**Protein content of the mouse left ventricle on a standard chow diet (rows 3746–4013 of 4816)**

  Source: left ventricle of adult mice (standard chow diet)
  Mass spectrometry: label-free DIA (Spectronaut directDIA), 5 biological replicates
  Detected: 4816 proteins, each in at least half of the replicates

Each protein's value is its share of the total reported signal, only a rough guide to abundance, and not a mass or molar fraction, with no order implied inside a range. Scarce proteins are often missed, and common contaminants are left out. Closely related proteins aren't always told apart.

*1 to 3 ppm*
  Aaas – Aladin
  Abcc1 – Multidrug resistance-associated protein 1
  Acp2 – Lysosomal acid phosphatase
  Adam17 – Disintegrin and metalloproteinase domain-containing protein 17
  Adgrf5 – Adhesion G protein-coupled receptor F5
  Agfg2 – Arf-GAP domain and FG repeat-containing protein 2
  Agpat5 – 1-acyl-sn-glycerol-3-phosphate acyltransferase epsilon
  Akap8l – A-kinase anchor protein 8-like
  Aktip – AKT-interacting protein
  Ankrd17 – Ankyrin repeat domain-containing protein 17
  Ano10 – Anoctamin-10
  Aox1 – Aldehyde oxidase 1
  Apoc3 – Apolipoprotein C-III
  Arhgap17 – Rho GTPase-activating protein 17
  Arhgap18 – Rho GTPase-activating protein 18
  Arhgap31 – Rho GTPase-activating protein 31
  Armc8 – Armadillo repeat-containing protein 8
  Atg4b – Cysteine protease
  Atg5 – Autophagy protein 5
  Atraid – All-trans retinoic acid-induced differentiation factor
  Aup1 – Lipid droplet-regulating VLDL assembly factor AUP1
  Bcas3 – BCAS3 microtubule associated cell migration factor
  Bin2 – Bridging integrator 2
  Bnip2 – BCL2/adenovirus E1B 19 kDa protein-interacting protein 2
  Brk1 – Protein BRICK1
  Bsdc1 – BSD domain-containing protein 1
  Cacna1g – Voltage-dependent T-type calcium channel subunit alpha
  Cask – Peripheral plasma membrane protein CASK
  Ccdc69 – Coiled-coil domain-containing protein 69
  Ccser2 – Serine-rich coiled-coil domain-containing protein 2
  Cend1 – Cell cycle exit and neuronal differentiation protein 1
  Cert1 – Ceramide transfer protein
  Chac2 – Putative glutathione-specific gamma-glutamylcyclotransferase 2
  Cnp – 2',3'-cyclic-nucleotide 3'-phosphodiesterase
  Cops7b – COP9 signalosome complex subunit 7b
  Coq10b – Coenzyme Q-binding protein COQ10 homolog B, mitochondrial
  Coro7 – Coronin-7
  Cpe – Carboxypeptidase E
  Cpsf2 – Cleavage and polyadenylation specificity factor subunit 2
  Creld1 – Protein disulfide isomerase Creld1
  Creld2 – Protein disulfide isomerase Creld2
  Crls1 – Cardiolipin synthase (CMP-forming)
  Csrp2 – Cysteine and glycine-rich protein 2
  Ctnnbip1 – Beta-catenin-interacting protein 1
  Ctnnbl1 – Beta-catenin-like protein 1
  Dab2 – Disabled homolog 2
  Dcaf6 – DDB1- and CUL4-associated factor 6
  Dcaf7 – DDB1- and CUL4-associated factor 7
  Ddx3y – ATP-dependent RNA helicase DDX3Y
  Ddx46 – Probable ATP-dependent RNA helicase DDX46
  Derl1 – Derlin-1
  Derpc – Decreased expression in renal and prostate cancer protein
  Dhx29 – ATP-dependent RNA helicase DHX29
  Dipk2a – Divergent protein kinase domain 2A
  Dnaaf5 – Dynein axonemal assembly factor 5
  Dnajc2 – DnaJ homolog subfamily C member 2
  Dock9 – Dedicator of cytokinesis protein 9
  Dtd1 – D-aminoacyl-tRNA deacylase 1
  Dtnbp1 – Dysbindin
  Dym – Dymeclin
  Ebp – 3-beta-hydroxysteroid-Delta(8),Delta(7)-isomerase
  Ece1 – Endothelin-converting enzyme 1
  Elac2 – Zinc phosphodiesterase ELAC protein 2
  Elmo1 – Engulfment and cell motility protein 1
  Elp3 – Elongator complex protein 3
  Emc9 – ER membrane protein complex subunit 9
  Ensa – Alpha-endosulfine
  Epm2aip1 – EPM2A-interacting protein 1
  Ero1a – ERO1-like protein alpha
  Exoc3 – Exocyst complex component 3
  Fam3c – Protein FAM3C
  Fcgr2 – Low affinity immunoglobulin gamma Fc region receptor II
  Fgd4 – FYVE, RhoGEF and PH domain-containing protein 4
  Fhod1 – FH1/FH2 domain-containing protein 1
  Fkbp5 – Peptidyl-prolyl cis-trans isomerase FKBP5
  Fnbp1l – Formin-binding protein 1-like
  Fntb – Protein farnesyltransferase subunit beta
  Frmd5 – FERM domain-containing protein 5
  Fto – Alpha-ketoglutarate-dependent dioxygenase FTO
  Gabpa – GA-binding protein alpha chain
  Galns – N-acetylgalactosamine-6-sulfatase
  Gatd1 – Glutamine amidotransferase-like class 1 domain-containing protein 1
  Gba1 – Lysosomal acid glucosylceramidase
  Ghdc – GH3 domain-containing protein
  Gmds – GDP-mannose 4,6 dehydratase
  Golga3 – Golgin A3
  Golph3 – Golgi phosphoprotein 3
  Gosr2 – Golgi SNAP receptor complex member 2
  Gpld1 – Phosphatidylinositol-glycan-specific phospholipase D
  Gpt2 – Alanine aminotransferase 2
  Gramd4 – GRAM domain-containing protein 4
  Grk2 – Beta-adrenergic receptor kinase 1
  Gucy1a1 – Guanylate cyclase soluble subunit alpha-1
  Gvin1 – GTPase, very large interferon inducible 1
  Hcls1 – Hematopoietic lineage cell-specific protein
  Heatr3 – HEAT repeat-containing protein 3
  Hebp1 – Heme-binding protein 1
  Hexa – Beta-hexosaminidase subunit alpha
  Hmgn5 – High mobility group nucleosome-binding domain-containing protein 5
  Hook1 – Protein Hook homolog 1
  Ifitm3 – Interferon-induced transmembrane protein 3
  Igkv14-111 – Ig kappa chain V-V region L6
  Igkv4-72 – Immunoglobulin kappa chain variable 4-72
  Igkv9-124 – Immunoglobulin kappa chain variable 9-124
  Itga8 – Integrin alpha-8
  Kcnq1 – Potassium voltage-gated channel subfamily KQT member 1
  Kctd12b – Potassium channel tetramerisation domain containing 12b
  Kif1b – Kinesin-like protein KIF1B
  Klc4 – Kinesin light chain 4
  L1cam – Neural cell adhesion molecule L1
  Larp1b – La ribonucleoprotein 1B
  Larp4b – La-related protein 4B
  Lgals3bp – Galectin-3-binding protein
  Lgals8 – Galectin-8
  Lmf2 – Lipase maturation factor 2
  Loxl1 – Lysyl oxidase homolog 1
  Luzp1 – Leucine zipper protein 1
  Man2b1 – Lysosomal alpha-mannosidase
  Map1b – Microtubule-associated protein 1B
  Mbl1 – Mannose-binding protein A
  Mbl2 – Mannose-binding protein C
  Metap1d – Methionine aminopeptidase 1D, mitochondrial
  Mical3 – F-actin monooxygenase
  Mmrn1 – Multimerin-1
  Mocs2 – Molybdopterin synthase sulfur carrier subunit
  Mon2 – Protein MON2 homolog
  Mpo – Myeloperoxidase
  Mpp7 – MAGUK p55 subfamily member 7
  Mrpl33 – Large ribosomal subunit protein bL33m
  Mrpl52 – Large ribosomal subunit protein mL52
  Mrs2 – Magnesium transporter MRS2 homolog, mitochondrial
  Mthfsl – 5-formyltetrahydrofolate cyclo-ligase
  Mtus1 – Microtubule-associated tumor suppressor 1 homolog
  Mup8 – Major urinary protein 5
  Myct1 – Myc target protein 1
  Myef2 – Myelin expression factor 2
  Myh3 – Myosin-3
  Myo6 – Unconventional myosin-VI
  Nbas – Neuroblastoma amplified sequence
  Nde1 – Nuclear distribution protein nudE homolog 1
  Nfix – Nuclear factor 1 X-type
  Nmd3 – 60S ribosomal export protein NMD3
  Nrf1 – Nuclear respiratory factor 1
  Ntpcr – Cancer-related nucleoside-triphosphatase homolog
  Nudt12 – NAD-capped RNA hydrolase NUDT12
  Nudt14 – Uridine diphosphate glucose pyrophosphatase NUDT14
  Nup54 – Nuclear pore complex protein Nup54
  Ociad2 – OCIA domain-containing protein 2
  Osbpl2 – Oxysterol-binding protein-related protein 2
  Osbpl3 – Oxysterol-binding protein-related protein 3
  P01644 – Ig kappa chain V-V region HP R16.7
  P4ha2 – Prolyl 4-hydroxylase subunit alpha-2
  Pafah1b3 – Platelet-activating factor acetylhydrolase IB subunit alpha1
  Pald1 – Paladin
  Pdpk1 – 3-phosphoinositide-dependent protein kinase 1
  Pecr – Peroxisomal trans-2-enoyl-CoA reductase
  Pet117 – Protein PET117 homolog, mitochondrial
  Pex3 – Peroxisomal biogenesis factor 3
  Pfkfb1 – 6-phosphofructo-2-kinase/fructose-2,6-bisphosphatase 1
  Phka2 – Phosphorylase b kinase regulatory subunit alpha, liver isoform
  Pi16 – Peptidase inhibitor 16
  Pigk – GPI-anchor transamidase
  Pigt – GPI-anchor transamidase component PIGT
  Pip4p1 – Type 1 phosphatidylinositol 4,5-bisphosphate 4-phosphatase
  Plcb3 – 1-phosphatidylinositol 4,5-bisphosphate phosphodiesterase beta-3
  Poglut3 – Protein O-glucosyltransferase 3
  Polr1c – DNA-directed RNA polymerases I and III subunit RPAC1
  Polr2a – DNA-directed RNA polymerase II subunit RPB1
  Ppl – Periplakin
  Ppp1r11 – E3 ubiquitin-protein ligase PPP1R11
  Prpf6 – Pre-mRNA-processing factor 6
  Prrc1 – Protein PRRC1
  Prrc2a – Proline-rich coiled-coil 2A
  Psip1 – PC4 and SFRS1-interacting protein
  Ptcd1 – Pentatricopeptide repeat-containing protein 1, mitochondrial
  Q9D7E4 – UPF0449 protein C19orf25 homolog
  Rabac1 – Prenylated Rab acceptor protein 1
  Rabep1 – Rab GTPase-binding effector protein 1
  Rac2 – Ras-related C3 botulinum toxin substrate 2
  Ralgapb – Ral GTPase-activating protein subunit beta
  Ranbp9 – Ran-binding protein 9
  Rasa3 – Ras GTPase-activating protein 3
  Raver1 – Ribonucleoprotein PTB-binding 1
  Rdh11 – Retinol dehydrogenase 11
  Retreg3 – Reticulophagy regulator 3
  Rgs10 – Regulator of G-protein signaling 10
  Ripor1 – Rho family-interacting cell polarization regulator 1
  Rpap3 – RNA polymerase II-associated protein 3
  Rsl1d1 – Ribosomal L1 domain-containing protein 1
  S100a16 – Protein S100-A16
  Sart3 – Spliceosome associated factor 3, U4/U6 recycling protein
  Sbf1 – Myotubularin-related protein 5
  Scarb1 – Scavenger receptor class B member 1
  Scfd2 – Sec1 family domain-containing protein 2
  Scly – Selenocysteine lyase
  Sec24a – Protein transport protein Sec24A
  Sec62 – Translocation protein SEC62
  Serpina10 – Protein Z-dependent protease inhibitor
  Sh3bgrl2 – SH3 domain-binding glutamic acid-rich-like protein 2
  Sike1 – Suppressor of IKBKE 1
  Slc25a15 – Mitochondrial ornithine transporter 1
  Slc25a19 – Mitochondrial thiamine pyrophosphate carrier
  Slc25a35 – Solute carrier family 25 member 35
  Slc2a1 – Solute carrier family 2, facilitated glucose transporter member 1
  Slc35f6 – Solute carrier family 35 member F6
  Slc4a4 – Electrogenic sodium bicarbonate cotransporter 1
  Slco3a1 – Solute carrier organic anion transporter family member 3A1
  Smarce1 – SWI/SNF-related matrix-associated actin-dependent regulator of chromatin subfamily E member 1
  Smndc1 – Survival of motor neuron-related-splicing factor 30
  Smyd5 – Protein-lysine N-trimethyltransferase SMYD5
  Snca – Alpha-synuclein
  Snrpf – Small nuclear ribonucleoprotein F
  Snx4 – Sorting nexin-4
  Srrm1 – Serine/arginine repetitive matrix protein 1
  Ssu72 – RNA polymerase II subunit A C-terminal domain phosphatase SSU72
  Stam2 – Signal transducing adapter molecule 2
  Stard10 – START domain-containing protein 10
  Stau2 – Double-stranded RNA-binding protein Staufen homolog 2
  Sting1 – Stimulator of interferon genes protein
  Stk10 – Serine/threonine-protein kinase 10
  Strip1 – Striatin-interacting protein 1
  Stx17 – Syntaxin-17
  Stx2 – Syntaxin 2
  Sult1a1 – Sulfotransferase 1A1
  Supt5h – Transcription elongation factor SPT5
  Tacc1 – Transforming acidic coiled-coil-containing protein 1
  Tap1 – Antigen peptide transporter 1
  Tap2 – Antigen peptide transporter 2
  Tbcel – Tubulin-specific chaperone cofactor E-like protein
  Tcea3 – Transcription elongation factor A protein 3
  Tcn2 – Transcobalamin-2
  Tdrd3 – Tudor domain-containing protein 3
  Tfb2m – Dimethyladenosine transferase 2, mitochondrial
  Tle5 – TLE family member 5
  Tmem201 – Transmembrane protein 201
  Tmem259 – Membralin
  Tnpo3 – Transportin-3
  Tor1aip2 – Torsin-1A-interacting protein 2
  Tpcn1 – Two pore calcium channel protein 1
  Tpmt – Thiopurine S-methyltransferase
  Trappc6b – Trafficking protein particle complex subunit 6B
  Trim25 – E3 ubiquitin/ISG15 ligase TRIM25
  Trim3 – Tripartite motif-containing protein 3
  Trip11 – Thyroid hormone receptor interactor 11
  U2surp – U2 snRNP-associated SURP motif-containing protein
  Uap1 – UDP-N-acetylhexosamine pyrophosphorylase
  Uba5 – Ubiquitin-like modifier-activating enzyme 5
  Ubap2 – Ubiquitin-associated protein 2
  Ube3c – Ubiquitin-protein ligase E3C
  Uckl1 – Uridine-cytidine kinase-like 1
  Ufl1 – E3 UFM1-protein ligase 1
  Uprt – Uracil phosphoribosyltransferase homolog
  Usp19 – Ubiquitin carboxyl-terminal hydrolase 19
  Usp2 – Ubiquitin carboxyl-terminal hydrolase 2
  Vac14 – Protein VAC14 homolog
  Vma22 – Vacuolar ATPase assembly protein VMA22
  Vmp1 – Vacuole membrane protein 1
  Vps11 – Vacuolar protein sorting-associated protein 11 homolog
  Vps33b – Vacuolar protein sorting-associated protein 33B
  Vti1a – Vesicle transport through interaction with t-SNAREs homolog 1A
  Wdr26 – WD repeat-containing protein 26
  Wnk2 – Serine/threonine-protein kinase WNK2
  Xpo7 – Exportin-7
  Xrcc5 – X-ray repair cross-complementing protein 5
  Yap1 – Transcriptional coactivator YAP1
  Zc3h18 – Zinc finger CCCH domain-containing protein 18
  Zc3h7b – Zinc finger CCCH type containing 7B
  Zw10 – Centromere/kinetochore protein zw10 homolog